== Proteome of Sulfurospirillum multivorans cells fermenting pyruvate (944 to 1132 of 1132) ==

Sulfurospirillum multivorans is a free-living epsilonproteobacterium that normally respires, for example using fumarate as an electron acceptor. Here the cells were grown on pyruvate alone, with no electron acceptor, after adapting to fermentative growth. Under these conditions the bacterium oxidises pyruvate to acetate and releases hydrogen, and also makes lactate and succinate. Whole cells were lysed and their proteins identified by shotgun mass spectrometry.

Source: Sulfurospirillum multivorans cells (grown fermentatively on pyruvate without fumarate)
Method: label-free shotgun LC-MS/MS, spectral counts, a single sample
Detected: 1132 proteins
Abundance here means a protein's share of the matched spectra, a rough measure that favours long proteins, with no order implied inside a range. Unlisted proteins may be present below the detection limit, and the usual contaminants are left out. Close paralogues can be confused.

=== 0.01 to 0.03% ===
ade (Adenine deaminase) [A0AA86AJX4]; alaXM (Alanyl-tRNA editing protein AlaX-M) [A0AA86DZ85]; alr (Alanine racemase) [A0AA86AJQ8]; bioA (Adenosylmethionine-8-amino-7-oxononanoate aminotransferase) [A0AA86AM93]; CFH80_00495 (Uncharacterized protein) [A0A2D3WA25]; citD (Citrate lyase acyl carrier protein) [A0AA86AMJ8]; coaD (Phosphopantetheine adenylyltransferase) [A0AA86ANA9]; corA (Magnesium transport protein CorA) [A0AA86AMZ7]; dcd (dCTP deaminase) [A0AA86AQ32]; fabG2 (3-oxoacyl-[acyl-carrier-protein] reductase FabG) [A0AA86ANZ7]; fdhF (Cytoplasmic formate dehydrogenase) [A0AA86AKX0]; fdhI3 (Formate dehydrogenase, cytochrome B subunit) [A0AA86ANK1]; flgI (Flagellar P-ring protein) [A0AA86AMS7]; flgK (Flagellar hook-associated protein 1) [A0AA86AL14]; fliD (Flagellar hook-associated protein 2) [A0AA86ANE7]; fliW (Flagellar assembly factor FliW) [A0AA86DZD6]; folE (GTP cyclohydrolase 1) [A0AA86AR69]; glf (UDP-galactopyranose mutase) [A0AA86DZI0]; gltX1 (Glutamate--tRNA ligase) [A0AA86DXL7]; glyA2 (Serine hydroxymethyltransferase) [A0AA86AKK3].
gph1 (phosphoglycolate phosphatase) [A0AA86DZE0]; hisA (1-(5-phosphoribosyl)-5-[(5-phosphoribosylamino)methylideneamino] imidazole-4-carboxamide isomerase) [A0AA86AQ78]; hisI (Histidine biosynthesis bifunctional protein HisIE) [A0AA86AJ61]; hrcA (Heat-inducible transcription repressor HrcA) [A0AA86APG3]; hslV (ATP-dependent protease subunit HslV) [A0AA86DY32]; hydC (Membrane-bound NiFe hydrogenase, cytochrome b subunit) [A0AA86ANH9]; hyfE (Hydrogenase-4 component E, membrane-subunit) [A0AA86E3B2]; hypC (NiFe hydrogenase metallocenter assembly protein HypC) [A0AA86AKY6]; infA (Translation initiation factor IF-1) [A0AA86APA7]; infC (Translation initiation factor IF-3) [A0AA86DWZ7]; leuD1 (3-isopropylmalate dehydratase small subunit) [A0AA86E123]; metX (Homoserine O-acetyltransferase) [A0AA86AJY4]; miaB (tRNA-2-methylthio-N(6)-dimethylallyladenosine synthase) [A0AA86DYP4]; mqnD (1,4-dihydroxy-6-naphtoate synthase) [A0AA86ARH4]; nadC (nicotinate-nucleotide diphosphorylase (carboxylating)) [A0AA86AJ10]; napB (Periplasmic nitrate reductase, electron transfer subunit) [A0AA86AKH5]; nfo (Probable endonuclease 4) [A0AA86AL16]; nusB (Transcription antitermination protein NusB) [A0AA86DYV1]; ostA (Organic solvent tolerance protein OstA) [A0AA86ALL4]; pgpA (Phosphatidylglycerophosphatase A) [A0AA86DYU9].
plsC (1-acyl-sn-glycerol-3-phosphate acyltransferase) [A0AA86DYG8]; ppnP (Pyrimidine/purine nucleoside phosphorylase) [A0AA86AM80]; pseC (UDP-4-amino-4,6-dideoxy-N-acetyl-beta-L-altrosamine transaminase) [A0AA86AQ74]; purE (N5-carboxyaminoimidazole ribonucleotide mutase) [A0AA86AMN4]; pyrC (Dihydroorotase) [A0AA86AJA3]; queD (6-carboxy-5,6,7,8-tetrahydropterin synthase) [A0AA86AN84]; rfbG (CDP-glucose 4,6-dehydratase) [A0AA86AQC6]; rlmN (Probable dual-specificity RNA methyltransferase RlmN) [A0AA86AKY9]; rplU (Large ribosomal subunit protein bL21) [A0AA86DXE5]; rplW (Large ribosomal subunit protein uL23) [A0AA86AQI2]; rpmE (Large ribosomal subunit protein bL31) [A0AA86AJ51]; rpmG (Large ribosomal subunit protein bL33) [A0AA86AJM7]; rpoZ (DNA-directed RNA polymerase subunit omega) [A0AA86AMB5]; rppH (RNA pyrophosphohydrolase) [A0AA86E030]; rsmG (Ribosomal RNA small subunit methyltransferase G) [A0AA86ALN8]; SMUL_0021 (beta-lactamase) [A0AA86AJ04]; SMUL_0024 (Lipoprotein) [A0AA86AK19]; SMUL_0044 (Methyl-accepting chemotaxis protein) [A0AA86AII6]; SMUL_0070 (AmmeMemoRadiSam system, radical SAM enzyme) [A0AA86AK40]; SMUL_0076 (Esterase) [A0AA86DWY2].
SMUL_0100 (Single-stranded-DNA-specific exonuclease RecJ) [A0AA86AKV9]; SMUL_0108 (Aspartate racemase) [A0AA86AIM2]; SMUL_0127 (FlgJ/Bax-like protein) [A0AA86DY86]; SMUL_0156 (Lipoprotein) [A0AA86DX03]; SMUL_0157 (Phospholipid ABC transporter, periplasmic substrate-binding protein MlaD) [A0AA86AJ12]; SMUL_0180 (PilZ domain-containing protein) [A0AA86AKC1]; SMUL_0181 (Putative glutamine transport system permease protein GlnP) [A0AA86DX12]; SMUL_0187 (Manganese/zinc/iron chelate uptake transporter (MZT) family, ATP-binding protein) [A0AA86AJ32]; SMUL_0219 (Signal transduction protein CetB-like) [A0AA86AL69]; SMUL_0242 (Putative peroxiredoxin bcp) [A0AA86AJR4]; SMUL_0255 (Dinucleotide-utilizing enzyme) [A0AA86AKH9]; SMUL_0303 (Ferredoxin) [A0AA86AJ01]; SMUL_0313 (histidine kinase) [A0AA86DYP2]; SMUL_0320 (Bifunctional oligoribonuclease and PAP phosphatase) [A0AA86AL49]; SMUL_0322 (Septum site-determining protein minC) [A0AA86AJC8]; SMUL_0337 (Cytochrome c family protein) [A0AA86AJD6]; SMUL_0373 (Protease IV) [A0AA86DYR0]; SMUL_0376 (Aminopeptidase) [A0AA86DX65]; SMUL_0383 (Flagellar motor switch protein FliN) [A0AA86DYI2]; SMUL_0390 (EF-hand domain-containing protein) [A0AA86AKR4].
SMUL_0405 (TRAP-type uncharacterized transport system, fused permease component) [A0AA86AKS7]; SMUL_0502 (Two-component response regulator) [A0AA86AKZ6]; SMUL_0507 (Periplasmic protein) [A0AA86ALG2]; SMUL_0526 (Uncharacterized protein) [A0AA86ALQ8]; SMUL_0531 (Regulatory protein) [A0AA86AJQ2]; SMUL_0537 (Glycolate oxidase iron-sulfur subunit) [A0AA86ALH9]; SMUL_0548 (Diguanylate cyclase) [A0AA86DXB2]; SMUL_0558 (HPt domain-containing protein) [A0AA86ALR5]; SMUL_0560 (Periplasmic phospholipid-binding protein) [A0AA86DYW3]; SMUL_0588 (Membrane protein) [A0AA86ALS7]; SMUL_0619 (Periplasmic protein) [A0AA86AK18]; SMUL_0621 (Two-component response regulator) [A0AA86AJW8]; SMUL_0666 (Enamine/imine deaminase) [A0AA86DYS3]; SMUL_0690 (Biopolymer transport protein ExbD-like) [A0AA86AKK1]; SMUL_0748 (Long-chain-fatty-acid--CoA ligase) [A0AA86ALJ8]; SMUL_0831 (Methyl-accepting chemotaxis protein) [A0AA86AKA8]; SMUL_0849 (Periplasmic protein) [A0AA86AMC3]; SMUL_0859 (diguanylate cyclase) [A0AA86AK11]; SMUL_0871 (LPS-export porin) [A0AA86DXL2]; SMUL_0875 (Cell division peptidoglycan synthetase FtsI) [A0AA86AM45].
SMUL_0882 (ATP/GTP binding protein) [A0AA86AKJ8]; SMUL_0884 (Lytic murein transglycosylase domain-containing protein) [A0AA86AKD0]; SMUL_0888 (Transcriptional regulator) [A0AA86AK14]; SMUL_0962 (Cyclic di-GMP phosphodiesterase) [A0AA86AL54]; SMUL_0966 (RloB domain-containing protein) [A0AA86DXN3]; SMUL_1026 (Methyl-accepting chemotaxis protein) [A0AA86AMF3]; SMUL_1051 (Chemotaxis protein methyltransferase CheR) [A0AA86AM57]; SMUL_1093 (Calx-beta domain-containing protein) [A0AA86AKX6]; SMUL_1100 (DNA polymerase III subunit delta) [A0AA86AKI5]; SMUL_1136 (histidine kinase) [A0AA86E235]; SMUL_1140 (CRISPR-associated endoribonuclease Cas6) [A0AA86AKS9]; SMUL_1143 (CRISPR-associated protein, Cas5, TM1800 family) [A0AA86ALG8]; SMUL_1182 (Glutathione-regulated potassium-efflux system protein KefC) [A0AA86DZ61]; SMUL_1190 (Exonuclease) [A0AA86DXV8]; SMUL_1200 (Uncharacterized protein) [A0AA86AN12]; SMUL_1210 (HD/GAF domain-containing response regulator) [A0AA86DXU2]; SMUL_1222 (Small conductance mechanosensitive ion channel (MscS) family protein) [A0AA86AKJ7]; SMUL_1241 (Apea-like HEPN domain-containing protein) [A0AA86AMU0]; SMUL_1254 (CHAD domain-containing protein) [A0AA86AKL6]; SMUL_1260 (OmpA domain-containing protein) [A0AA86AN54].
SMUL_1274 (Thoeris protein ThsB TIR-like domain-containing protein) [A0AA86DZ89]; SMUL_1312 (LabA-like regulatory protein) [A0AA86DXZ2]; SMUL_1321 (ABC transporter, ATP-binding subunit, PltI-like) [A0AA86E2A1]; SMUL_1350 (HD/GGDEF regulatory protein) [A0AA86ANB7]; SMUL_1372 (DNA-binding protein) [A0AA86DY06]; SMUL_1385 (rRNA methyltransferase) [A0AA86AL66]; SMUL_1394 (Tautomerase) [A0AA86DZC3]; SMUL_1438 (N-acetyltransferase) [A0AA86ALK3]; SMUL_1440 (Membrane-bound AsmA1 family protein) [A0AA86ANI8]; SMUL_1466 (Pyridoxal phosphate homeostasis protein) [A0AA86AL73]; SMUL_1473 (Lipid A export ATP-binding/permease protein) [A0AA86ANK7]; SMUL_1485 (YqeY-like protein) [A0AA86DZG1]; SMUL_1511 (Nuclease, SbcC-like) [A0AA86ALA5]; SMUL_1519 (Methyl-accepting chemotaxis protein) [A0AA86ALR1]; SMUL_1663 (Methyl-accepting chemotaxis protein) [A0AA86ALB1]; SMUL_1683 (Two component response regulator) [A0AA86DZL9]; SMUL_1720 (Uncharacterized protein) [A0AA86DZX3]; SMUL_1788 (Mu-like prophage protein gp29) [A0AA86DYB3]; SMUL_1795 (Radical SAM protein) [A0AA86DZZ2]; SMUL_1909 (DUF2018 domain-containing protein) [A0AA86AMB8].
SMUL_1911 (HTH-type transcriptional regulator) [A0AA86APE6]; SMUL_1917 (2-dehydropantoate 2-reductase) [A0AA86ANV1]; SMUL_1926 (S-adenosylmethionine-dependent methyltransferase) [A0AA86APE9]; SMUL_1927 (Thioesterase) [A0AA86E2X2]; SMUL_1947 (Oligoribonuclease) [A0AA86ANY1]; SMUL_1966 (Two-component regulator) [A0AA86AM48]; SMUL_1979 (Methylaspartate mutase) [A0AA86AMY2]; SMUL_2022 (Uncharacterized protein) [A0AA86AP35]; SMUL_2080 (Response regulator) [A0AA86E059]; SMUL_2108 (Response regulator) [A0AA86APQ0]; SMUL_2175 (Methyl-accepting chemotaxis protein) [A0AA86DYN2]; SMUL_2273 (Transcriptional regulator) [A0AA86APZ2]; SMUL_2301 (Histidinol-phosphatase) [A0AA86AN65]; SMUL_2357 (Sensory/regulatory protein RpfC) [A0AA86ANE8]; SMUL_2393 (Beta-monoglucosyldiacylglycerol synthase) [A0AA86ANQ5]; SMUL_2410 (Putative pyrophosphorylase ModD) [A0AA86AMV5]; SMUL_2422 (Macrolide export ABC transporter, membrane fusion protein) [A0AA86DYV4]; SMUL_2423 (Outer membrane efflux protein) [A0AA86ANS2]; SMUL_2463 (Cache domain-containing membrane protein) [A0AA86AQC2]; SMUL_2571 (histidine kinase) [A0AA86E3G8].
SMUL_2589 (DOPA dioxygenase) [A0AA86E0K1]; SMUL_2607 (histidine kinase) [A0AA86DZ11]; SMUL_2611 (dUTPase) [A0AA86AQC5]; SMUL_2639 (DUF523 domain-containing protein) [A0AA86AN45]; SMUL_2751 (YtxH-like protein) [A0AA86E0I8]; SMUL_2798 (Response regulator) [A0AA86AQT8]; SMUL_2825 (Fic family protein) [A0AA86DZ72]; SMUL_2829 (Na+/H+ or K+/H+ antiporter) [A0AA86E3Q6]; SMUL_2858 (Sodium-dependent tyrosine transporter) [A0AA86E0L7]; SMUL_2891 (Methyltransferase) [A0AA86E3S2]; SMUL_2912 (YceI family protein) [A0AA86DZ99]; SMUL_2919 (histidine kinase) [A0AA86E0N0]; SMUL_2978 (Carboxynorspermidine/carboxyspermidine decarboxylase) [A0AA86APA9]; SMUL_3018 (Fumarate reductase-like flavoprotein) [A0AA86E3W5]; SMUL_3059 (RelA/SpoT) [A0AA86DZE8]; SMUL_3078 (Uncharacterized protein) [A0AA86E0S3]; SMUL_3128 (Molybdenum ABC transporter, periplasmic molybdenum-binding protein ModA) [A0AA86AQ48]; SMUL_3144 (Periplasmic binding protein) [A0AA86E0Z6]; SMUL_3198 (AMIN family periplasmic protein) [A0AA86APL8]; SMUL_3212 (Metallophosphoesterase) [A0AA86DZJ1].
sstT (Serine/threonine:Na+ symporter SstT) [A0AA86AN33]; tgt (Queuine tRNA-ribosyltransferase) [A0AA86DZW0]; thyX (Flavin-dependent thymidylate synthase) [A0AA86APG4]; tmk (Thymidylate kinase) [A0AA86ALP5]; trpA (Tryptophan synthase alpha chain) [A0AA86AJX5]; ubiA (4-hydroxybenzoate polyprenyltransferase) [A0AA86AKY5]; uvrB (UvrABC system protein B) [A0AA86APN1]; waaA (3-deoxy-D-manno-octulosonic acid transferase) [A0AA86AMT4]; xanB (mannose-1-phosphate guanylyltransferase) [A0AA86DYX2].